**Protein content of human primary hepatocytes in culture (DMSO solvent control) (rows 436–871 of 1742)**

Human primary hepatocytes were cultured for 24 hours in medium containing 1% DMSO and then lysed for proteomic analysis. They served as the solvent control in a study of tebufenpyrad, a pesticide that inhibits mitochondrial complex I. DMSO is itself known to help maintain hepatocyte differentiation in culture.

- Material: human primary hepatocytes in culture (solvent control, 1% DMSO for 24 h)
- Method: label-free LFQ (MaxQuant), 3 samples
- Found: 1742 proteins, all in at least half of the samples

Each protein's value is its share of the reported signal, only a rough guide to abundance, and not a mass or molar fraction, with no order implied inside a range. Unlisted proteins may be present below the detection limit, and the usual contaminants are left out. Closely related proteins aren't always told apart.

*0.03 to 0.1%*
Gene	Protein name
AASS	Alpha-aminoadipic semialdehyde synthase, mitochondrial
ABHD10	Palmitoyl-protein thioesterase ABHD10, mitochondrial
ACOX2	Peroxisomal acyl-coenzyme A oxidase 2
AKR7A2	Aflatoxin B1 aldehyde reductase member 2
ALDH1B1	Aldehyde dehydrogenase X, mitochondrial
ALDOA	Fructose-bisphosphate aldolase A
APRT	Adenine phosphoribosyltransferase
ARF6	ADP-ribosylation factor 6
ARHGDIA	Rho GDP-dissociation inhibitor 1
ARL6IP1	ADP-ribosylation factor-like protein 6-interacting protein 1
ATP5F1E/ATP5F1EP2	ATP synthase F(1) complex subunit epsilon, mitochondrial
ATP5MJ	ATP synthase F(0) complex subunit j, mitochondrial
ATP5MK	ATP synthase F(0) complex subunit k, mitochondrial
C4B/C4A	Complement C4-B
CISD1	CDGSH iron-sulfur domain-containing protein 1
CMPK1	UMP-CMP kinase
COMT	Catechol O-methyltransferase
COX6A1	Cytochrome c oxidase subunit 6A1, mitochondrial
CPT2	Carnitine O-palmitoyltransferase 2, mitochondrial
CRAT	Carnitine O-acetyltransferase
CYP2A6	Cytochrome P450 2A6
CYP2D6	Cytochrome P450 2D6
CYP4F11	Cytochrome P450 4F11
DHRS4	Dehydrogenase/reductase SDR family member 4
DHRS4L2	Dehydrogenase/reductase SDR family member 4-like 2
DLD	Dihydrolipoyl dehydrogenase, mitochondrial
DSTN	Destrin
DYNLL2	Dynein light chain 2, cytoplasmic
EEF1B2	Elongation factor 1-beta
ENTPD5	Nucleoside diphosphate phosphatase ENTPD5
FMO5	Flavin-containing monooxygenase 5
FTL	Ferritin light chain
GALE	UDP-glucose 4-epimerase
GNA14/GNAQ/GNA11	Guanine nucleotide-binding protein subunit alpha-14
H2BC13/H2BC9/H2BC15/…	Histone H2B type 1-L
HAGH	Hydroxyacylglutathione hydrolase, mitochondrial
HDGF	Hepatoma-derived growth factor
HEBP1	Heme-binding protein 1
HMGB1	High mobility group protein B1
HNRNPK	Heterogeneous nuclear ribonucleoprotein K
HSD17B11	Estradiol 17-beta-dehydrogenase 11
HSDL2	Hydroxysteroid dehydrogenase-like protein 2
IQGAP2	Ras GTPase-activating-like protein IQGAP2
LHPP	Phospholysine phosphohistidine inorganic pyrophosphate phosphatase
MCCC2	Methylcrotonoyl-CoA carboxylase beta chain, mitochondrial
MGST2	Microsomal glutathione S-transferase 2
NDRG2	Protein NDRG2
NDUFAB1	Acyl carrier protein, mitochondrial
NDUFB10	NADH dehydrogenase [ubiquinone] 1 beta subcomplex subunit 10
NDUFS1	NADH-ubiquinone oxidoreductase 75 kDa subunit, mitochondrial
NME1	Nucleoside diphosphate kinase A
NPM1	Nucleophosmin
NQO2	Ribosyldihydronicotinamide dehydrogenase [quinone]
NUDC	Nuclear migration protein nudC
NUDT5	ADP-sugar pyrophosphatase
ORM1	Alpha-1-acid glycoprotein 1
PABPC1/PABPC3	Polyadenylate-binding protein 1
PCBP1	Poly(rC)-binding protein 1
PCCB	Propionyl-CoA carboxylase beta chain, mitochondrial
PCYOX1	Prenylcysteine oxidase 1
PGRMC2	Membrane-associated progesterone receptor component 2
PNP	Purine nucleoside phosphorylase
PON2	Serum paraoxonase/arylesterase 2
PON3	Serum paraoxonase/lactonase 3
PPIF	Peptidyl-prolyl cis-trans isomerase F, mitochondrial
PSAT1	Phosphoserine aminotransferase
PSMA1	Proteasome subunit alpha type-1
PSMA2	Proteasome subunit alpha type-2
PSMB1	Proteasome subunit beta type-1
PSMB2	Proteasome subunit beta type-2
PSMD8	26S proteasome non-ATPase regulatory subunit 8
PTGES3	Prostaglandin E synthase 3
RAN	GTP-binding nuclear protein Ran
RHOC	Rho-related GTP-binding protein RhoC
RPL10	Large ribosomal subunit protein uL16
RPL10A	Large ribosomal subunit protein uL1
RPL11	Large ribosomal subunit protein uL5
RPL12	Large ribosomal subunit protein uL11
RPL17	Large ribosomal subunit protein uL22
RPL18A	Large ribosomal subunit protein eL20
RPL24	Large ribosomal subunit protein eL24
RPL26/RPL26L1	Large ribosomal subunit protein uL24
RPL27	Large ribosomal subunit protein eL27
RPL27A	Large ribosomal subunit protein uL15
RPL30	Large ribosomal subunit protein eL30
RPL32	Large ribosomal subunit protein eL32
RPL34	Large ribosomal subunit protein eL34
RPL35	Large ribosomal subunit protein uL29
RPL36	Large ribosomal subunit protein eL36
RPL4	Large ribosomal subunit protein uL4
RPL6	Large ribosomal subunit protein eL6
RPL9	Large ribosomal subunit protein uL6
RPN2	Dolichyl-diphosphooligosaccharide--protein glycosyltransferase subunit 2
RPS10	Small ribosomal subunit protein eS10
RPS13	Small ribosomal subunit protein uS15
RPS15A	Small ribosomal subunit protein uS8
RPS16	Small ribosomal subunit protein uS9
RPS18	Small ribosomal subunit protein uS13
RPS20	Small ribosomal subunit protein uS10
RPS21	Small ribosomal subunit protein eS21
RPS26/RPS26P11	Small ribosomal subunit protein eS26
RPS28	Small ribosomal subunit protein eS28
RPS4X	Small ribosomal subunit protein eS4, X isoform
RPS6	Small ribosomal subunit protein eS6
S100A10	Protein S100-A10
SLC25A10	Mitochondrial dicarboxylate carrier
SLC25A4	ADP/ATP translocase 1
SPRYD4	SPRY domain-containing protein 4
SQOR	Sulfide:quinone oxidoreductase, mitochondrial
SSR4	Translocon-associated protein subunit delta
ST13/ST13P4/ST13P5	Hsc70-interacting protein
TBCA	Tubulin-specific chaperone A
TMED7	Transmembrane emp24 domain-containing protein 7
TMED9	Transmembrane emp24 domain-containing protein 9
TMT1B	Thiol S-methyltransferase TMT1B
TPM3	Tropomyosin alpha-3 chain
TUBA1C	Tubulin alpha-1C chain
TXNDC17	Thioredoxin domain-containing protein 17
UGT1A3	UDP-glucuronosyltransferase 1A3
UQCR10	Cytochrome b-c1 complex subunit 9
UQCRQ	Cytochrome b-c1 complex subunit 8
VCP	Transitional endoplasmic reticulum ATPase
VDAC2	Non-selective voltage-gated ion channel VDAC2

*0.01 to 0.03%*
Symbol	Protein
ABCD3	ATP-binding cassette sub-family D member 3
ABRACL	Costars family protein ABRACL
ACAD11	Acyl-CoA dehydrogenase family member 11
ACADVL	Very long-chain specific acyl-CoA dehydrogenase, mitochondrial
ACP1	Low molecular weight phosphotyrosine protein phosphatase
ACSL5	Long-chain-fatty-acid--CoA ligase 5
ACSM5	Acyl-coenzyme A synthetase ACSM5, mitochondrial
ACSS2	Acetyl-coenzyme A synthetase, cytoplasmic
ACSS3	Acyl-CoA synthetase short-chain family member 3, mitochondrial
ACTR3	Actin-related protein 3
ADI1	Acireductone dioxygenase
ADK	Adenosine kinase
ADSL	Adenylosuccinate lyase
AGXT2	Alanine--glyoxylate aminotransferase 2, mitochondrial
AHNAK	Neuroblast differentiation-associated protein AHNAK
AIG1	Androgen-induced gene 1 protein
AKR1B10	Aldo-keto reductase family 1 member B10
AMDHD1	Probable imidazolonepropionase
ANP32A	Acidic leucine-rich nuclear phosphoprotein 32 family member A
ANP32B	Acidic leucine-rich nuclear phosphoprotein 32 family member B
ANXA7	Annexin A7
AP1G1	AP-1 complex subunit gamma-1
APEH	Acylamino-acid-releasing enzyme
APEX1	DNA repair nuclease/redox regulator APEX1
APOA1	Apolipoprotein A-I
APOC2	Apolipoprotein C-II
APOL2	Apolipoprotein L2
AQP9	Aquaporin-9
ARL6IP5	PRA1 family protein 3
ARMT1	Damage-control phosphatase ARMT1
ASGR1	Asialoglycoprotein receptor 1
ASPDH	Aspartate dehydrogenase domain-containing protein
ATOX1	Copper transport protein ATOX1
ATP1A1	Sodium/potassium-transporting ATPase subunit alpha-1
ATP1B1	Sodium/potassium-transporting ATPase subunit beta-1
ATP2A2	Sarcoplasmic/endoplasmic reticulum calcium ATPase 2
BBOX1	Gamma-butyrobetaine dioxygenase
BCAP31	B-cell receptor-associated protein 31
BCKDHA	2-oxoisovalerate dehydrogenase subunit alpha, mitochondrial
BCKDHB	2-oxoisovalerate dehydrogenase subunit beta, mitochondrial
BCKDK	Branched-chain alpha-ketoacid dehydrogenase kinase
BDH2	Dehydrogenase/reductase SDR family member 6
BPHL	Serine hydrolase BPHL
BTF3	Transcription factor BTF3
CAB39	Calcium-binding protein 39
CAND1	Cullin-associated NEDD8-dissociated protein 1
CAP1	Adenylyl cyclase-associated protein 1
CAPZA1	F-actin-capping protein subunit alpha-1
CAPZB	F-actin-capping protein subunit beta
CBR4	3-oxoacyl-[acyl-carrier-protein] reductase
CCT2	T-complex protein 1 subunit beta
CCT3	T-complex protein 1 subunit gamma
CCT4	T-complex protein 1 subunit delta
CCT6A	T-complex protein 1 subunit zeta
CCT7	T-complex protein 1 subunit eta
CCT8	T-complex protein 1 subunit theta
CD59	CD59 glycoprotein
CD81	CD81 antigen
CDC42	Cell division control protein 42 homolog
CERS2	Ceramide synthase 2
CFL2	Cofilin-2
CISD2	CDGSH iron-sulfur domain-containing protein 2
CLTC	Clathrin heavy chain 1
CLYBL	Citramalyl-CoA lyase, mitochondrial
CNPY2	Protein canopy homolog 2
COPG1	Coatomer subunit gamma-1
COPZ1	Coatomer subunit zeta-1
CPNE3	Copine-3
CPPED1	Serine/threonine-protein phosphatase CPPED1
CS	Citrate synthase, mitochondrial
CSRP1	Cysteine and glycine-rich protein 1
CSTB	Cystatin-B
CTNNB1	Catenin beta-1
CTSZ	Cathepsin Z
CUTA	Protein CutA
CYB5B	Cytochrome b5 type B
CYP2B6	Cytochrome P450 2B6
CYP4F3	Cytochrome P450 4F3
DAO	D-amino-acid oxidase
DBT	Lipoamide acyltransferase component of branched-chain alpha-keto acid dehydrogenase complex, mitochondrial
DHCR24	Delta(24)-sterol reductase
DHCR7	7-dehydrocholesterol reductase
DHRS1	Dehydrogenase/reductase SDR family member 1
DHRS7	Dehydrogenase/reductase SDR family member 7
DNAH10	Dynein axonemal heavy chain 10
DNPH1	5-hydroxymethyl-dUMP N-hydrolase
DYNC1H1	Cytoplasmic dynein 1 heavy chain 1
ECHDC3	Enoyl-CoA hydratase domain-containing protein 3, mitochondrial
EEF1D	Elongation factor 1-delta
EIF2S1	Eukaryotic translation initiation factor 2 subunit 1
EIF4A2	Eukaryotic initiation factor 4A-II
EIF6	Eukaryotic translation initiation factor 6
ERGIC1	Endoplasmic reticulum-Golgi intermediate compartment protein 1
ERLIN2	Erlin-2
ERO1A	ERO1-like protein alpha
ERP44	Endoplasmic reticulum resident protein 44
ETHE1	Persulfide dioxygenase ETHE1, mitochondrial
EZR	Ezrin
FAHD1	Oxaloacetate tautomerase FAHD1, mitochondrial
FAHD2A/FAHD2B	Oxaloacetate tautomerase FAHD2A, mitochondrial
FAM162A	Protein FAM162A
FAU	Ubiquitin-like FUBI-ribosomal protein eS30 fusion protein
FKBP3	Peptidyl-prolyl cis-trans isomerase FKBP3
FKBP4	Peptidyl-prolyl cis-trans isomerase FKBP4
FKBP5	Peptidyl-prolyl cis-trans isomerase FKBP5
FLNB	Filamin-B
G6PC1	Glucose-6-phosphatase catalytic subunit 1
GALM	Galactose mutarotase
GALT	Galactose-1-phosphate uridylyltransferase
GCLC	Glutamate--cysteine ligase catalytic subunit
GDA	Guanine deaminase
GFUS	GDP-L-fucose synthase
GLOD4	Glyoxalase domain-containing protein 4
GLRX	Glutaredoxin-1
GLYATL1	Glycine N-acyltransferase-like protein 1
GLYCTK	Glycerate kinase
GNAI2	Guanine nucleotide-binding protein G(i) subunit alpha-2
GNB2	Guanine nucleotide-binding protein G(I)/G(S)/G(T) subunit beta-2
GNPNAT1	Glucosamine 6-phosphate N-acetyltransferase
GPX1	Glutathione peroxidase 1
GPX4	Phospholipid hydroperoxide glutathione peroxidase GPX4
GRPEL1	GrpE protein homolog 1, mitochondrial
GSTM3	Glutathione S-transferase Mu 3
H2AC11/H2AC14/H2AJ/…	Histone H2A type 1
H3-3A/H3C1/H3C15/…	Histone H3.3
H4C1	Histone H4
H6PD	GDH/6PGL endoplasmic bifunctional protein
HACL1	2-hydroxyacyl-CoA lyase 1
HDHD3	Haloacid dehalogenase-like hydrolase domain-containing protein 3
HLA-A/HLA-H	HLA class I histocompatibility antigen, A alpha chain
HMOX1	Heme oxygenase 1
HNMT	Histamine N-methyltransferase
HNRNPA1/HNRNPA1L2	Heterogeneous nuclear ribonucleoprotein A1
HNRNPA2B1	Heterogeneous nuclear ribonucleoproteins A2/B1
HNRNPD	Heterogeneous nuclear ribonucleoprotein D0
HNRNPF	Heterogeneous nuclear ribonucleoprotein F
HNRNPL	Heterogeneous nuclear ribonucleoprotein L
HNRNPU	Heterogeneous nuclear ribonucleoprotein U
HSD17B2	17-beta-hydroxysteroid dehydrogenase type 2
HSD17B8	(3R)-3-hydroxyacyl-CoA dehydrogenase
HUWE1	E3 ubiquitin-protein ligase HUWE1
HYOU1	Hypoxia up-regulated protein 1
IDI1	Isopentenyl-diphosphate Delta-isomerase 1
IER3IP1	Immediate early response 3-interacting protein 1
ILVBL	2-hydroxyacyl-CoA lyase 2
ISOC1	Isochorismatase domain-containing protein 1
KDELR2	ER lumen protein-retaining receptor 2
KMO	Kynurenine 3-monooxygenase
LACTB	Serine beta-lactamase-like protein LACTB, mitochondrial
LAMP1	Lysosome-associated membrane glycoprotein 1
LASP1	LIM and SH3 domain protein 1
LDHD	Probable D-lactate dehydrogenase, mitochondrial
LONP1	Lon protease homolog, mitochondrial
LRRC59	Leucine-rich repeat-containing protein 59
LSS	Lanosterol synthase
LYPLA1	Acyl-protein thioesterase 1
MBL2	Mannose-binding protein C
MCCC1	Methylcrotonoyl-CoA carboxylase subunit alpha, mitochondrial
MCEE	Methylmalonyl-CoA epimerase, mitochondrial
MIA2	Melanoma inhibitory activity protein 2
MLEC	Malectin
MMAB	Corrinoid adenosyltransferase MMAB
MPDU1	Mannose-P-dolichol utilization defect 1 protein
MRPL12	Large ribosomal subunit protein bL12m
MSRA	Mitochondrial peptide methionine sulfoxide reductase
MT-ND5	NADH-ubiquinone oxidoreductase chain 5
MTHFS	5-formyltetrahydrofolate cyclo-ligase
MTPN	Myotrophin
NACA	Nascent polypeptide-associated complex subunit alpha, muscle-specific form
NANS	N-acetylneuraminate-9-phosphate synthase
NARS1	Asparagine--tRNA ligase, cytoplasmic
NCL	Nucleolin
NDUFA10	NADH dehydrogenase [ubiquinone] 1 alpha subcomplex subunit 10, mitochondrial
NDUFA13	NADH dehydrogenase [ubiquinone] 1 alpha subcomplex subunit 13
NDUFA5	NADH dehydrogenase [ubiquinone] 1 alpha subcomplex subunit 5
NDUFA8	NADH dehydrogenase [ubiquinone] 1 alpha subcomplex subunit 8
NDUFA9	NADH dehydrogenase [ubiquinone] 1 alpha subcomplex subunit 9, mitochondrial
NDUFB1	NADH dehydrogenase [ubiquinone] 1 beta subcomplex subunit 1
NDUFB4	NADH dehydrogenase [ubiquinone] 1 beta subcomplex subunit 4
NDUFB5	NADH dehydrogenase [ubiquinone] 1 beta subcomplex subunit 5, mitochondrial
NDUFB7	NADH dehydrogenase [ubiquinone] 1 beta subcomplex subunit 7
NDUFB8	NADH dehydrogenase [ubiquinone] 1 beta subcomplex subunit 8, mitochondrial
NDUFB9	NADH dehydrogenase [ubiquinone] 1 beta subcomplex subunit 9
NDUFS2	NADH dehydrogenase [ubiquinone] iron-sulfur protein 2, mitochondrial
NDUFS3	NADH dehydrogenase [ubiquinone] iron-sulfur protein 3, mitochondrial
NDUFS5	NADH dehydrogenase [ubiquinone] iron-sulfur protein 5
NDUFS6	NADH dehydrogenase [ubiquinone] iron-sulfur protein 6, mitochondrial
NDUFS7	NADH dehydrogenase [ubiquinone] iron-sulfur protein 7, mitochondrial
NDUFS8	NADH dehydrogenase [ubiquinone] iron-sulfur protein 8, mitochondrial
NDUFV1	NADH dehydrogenase [ubiquinone] flavoprotein 1, mitochondrial
NDUFV2	NADH dehydrogenase [ubiquinone] flavoprotein 2, mitochondrial
NEDD8	Ubiquitin-like protein NEDD8
NHERF1	Na(+)/H(+) exchange regulatory cofactor NHE-RF1
NIT1	Deaminated glutathione amidase
NSF	Vesicle-fusing ATPase
NUCB1	Nucleobindin-1
NUTF2	Nuclear transport factor 2
OTUB1	Ubiquitin thioesterase OTUB1
PA2G4	Proliferation-associated protein 2G4
PCBD1	Pterin-4-alpha-carbinolamine dehydratase
PCCA	Propionyl-CoA carboxylase alpha chain, mitochondrial
PCYT2	Ethanolamine-phosphate cytidylyltransferase
PDIA5	Protein disulfide-isomerase A5
PDLIM1	PDZ and LIM domain protein 1
PDLIM5	PDZ and LIM domain protein 5
PEPD	Xaa-Pro dipeptidase
PFKL	ATP-dependent 6-phosphofructokinase, liver type
PGLS	6-phosphogluconolactonase
PHYH	Phytanoyl-CoA dioxygenase, peroxisomal
PKM	Pyruvate kinase PKM
PLS3	Plastin-3
PNPO	Pyridoxine-5'-phosphate oxidase
PPA1	Inorganic pyrophosphatase
PPA2	Inorganic pyrophosphatase 2, mitochondrial
PPP2R1A	Serine/threonine-protein phosphatase 2A 65 kDa regulatory subunit A alpha isoform
PRDX4	Peroxiredoxin-4
PREP	Prolyl endopeptidase
PRKAR2A	cAMP-dependent protein kinase type II-alpha regulatory subunit
PRPS1	Ribose-phosphate pyrophosphokinase 1
PRPSAP1	Phosphoribosyl pyrophosphate synthase-associated protein 1
PRXL2A	Peroxiredoxin-like 2A
PSMA3	Proteasome subunit alpha type-3
PSMA4	Proteasome subunit alpha type-4
PSMA6	Proteasome subunit alpha type-6
PSMA7	Proteasome subunit alpha type-7
PSMB3	Proteasome subunit beta type-3
PSMB4	Proteasome subunit beta type-4
PSMB7	Proteasome subunit beta type-7
PSMB8	Proteasome subunit beta type-8
PSMD1	26S proteasome non-ATPase regulatory subunit 1
PTBP1	Polypyrimidine tract-binding protein 1
PTMA	Prothymosin alpha
RAB10	Ras-related protein Rab-10
RAB11B/RAB11A	Ras-related protein Rab-11B
RAB14	Ras-related protein Rab-14
RAB2A/RAB2B	Ras-related protein Rab-2A
RAB5C/RAB5A/RAB5B	Ras-related protein Rab-5C
RAB7A	Ras-related protein Rab-7a
RAC1/RAC2/RAC3	Ras-related C3 botulinum toxin substrate 1
RAD23B	UV excision repair protein RAD23 homolog B
RAP1B/RAP1BL	Ras-related protein Rap-1b
RBM25	RNA-binding protein 25
RCN1	Reticulocalbin-1
RDX	Radixin
REEP5	Receptor expression-enhancing protein 5
RNH1	Ribonuclease inhibitor
RPL13A	Large ribosomal subunit protein uL13
RPL19	Large ribosomal subunit protein eL19
RPL23	Large ribosomal subunit protein uL14
RPL29	Large ribosomal subunit protein eL29
RPL35A	Large ribosomal subunit protein eL33
RPL36AL	Ribosomal protein eL42-like
RPL37A	Large ribosomal subunit protein eL43
RPL5	Large ribosomal subunit protein uL18
RPL8	Large ribosomal subunit protein uL2
RPS14	Small ribosomal subunit protein uS11
RPS17	Small ribosomal subunit protein eS17
RPS19	Small ribosomal subunit protein eS19
RPS25	Small ribosomal subunit protein eS25
RPS7	Small ribosomal subunit protein eS7
RRBP1	Ribosome-binding protein 1
SARS1	Serine--tRNA ligase, cytoplasmic
SAT2	Thialysine N-epsilon-acetyltransferase
SCARB2	Lysosome membrane protein 2
SDHC	Succinate dehydrogenase cytochrome b560 subunit, mitochondrial
SDHD	Succinate dehydrogenase [ubiquinone] cytochrome b small subunit, mitochondrial
SEC13	Protein SEC13 homolog
SEC22B	Vesicle-trafficking protein SEC22b
SEC23A	Protein transport protein Sec23A
SEC31A	Protein transport protein Sec31A
SEC61A1	Protein transport protein Sec61 subunit alpha isoform 1
SET/SETSIP	Protein SET
SLC16A1	Monocarboxylate transporter 1
SLC25A11	Mitochondrial 2-oxoglutarate/malate carrier protein
SLC25A15	Mitochondrial ornithine transporter 1
SLC27A2	Long-chain fatty acid transport protein 2
SLC37A4	Glucose-6-phosphate exchanger SLC37A4
SLC39A14	Metal cation symporter ZIP14
SLCO1B3	Solute carrier organic anion transporter family member 1B3
SMC1A	Structural maintenance of chromosomes protein 1A
SND1	Staphylococcal nuclease domain-containing protein 1
SPCS2	Signal peptidase complex subunit 2
SPR	Sepiapterin reductase
SPTAN1	Spectrin alpha chain, non-erythrocytic 1
SRSF3	Serine/arginine-rich splicing factor 3
STARD10	START domain-containing protein 10
STIM1	Stromal interaction molecule 1
STOM	Stomatin
STT3A	Dolichyl-diphosphooligosaccharide--protein glycosyltransferase subunit STT3A
SUB1	Activated RNA polymerase II transcriptional coactivator p15
TCP1	T-complex protein 1 subunit alpha
TECR	Very-long-chain enoyl-CoA reductase
TF	Serotransferrin
TIMM13	Mitochondrial import inner membrane translocase subunit Tim13
TIMM8A	Mitochondrial import inner membrane translocase subunit Tim8 A
TMED5	Transmembrane emp24 domain-containing protein 5
TRAP1	Heat shock protein 75 kDa, mitochondrial
TTC36	Tetratricopeptide repeat protein 36
TTC38	Tetratricopeptide repeat protein 38
TUBA4A	Tubulin alpha-4A chain
TXNRD2	Thioredoxin reductase 2, mitochondrial
TYMP	Thymidine phosphorylase
UBA1	Ubiquitin-like modifier-activating enzyme 1
UBE2D3/UBE2D2	Ubiquitin-conjugating enzyme E2 D3
UBE2N	Ubiquitin-conjugating enzyme E2 N
UGGT1	UDP-glucose:glycoprotein glucosyltransferase 1
UGT2B17	UDP-glucuronosyltransferase 2B17
UQCRH	Cytochrome b-c1 complex subunit 6, mitochondrial
UROC1	Urocanate hydratase
VDAC3	Non-selective voltage-gated ion channel VDAC3
VKORC1	Vitamin K epoxide reductase complex subunit 1
WDR1	WD repeat-containing protein 1
YWHAH	14-3-3 protein eta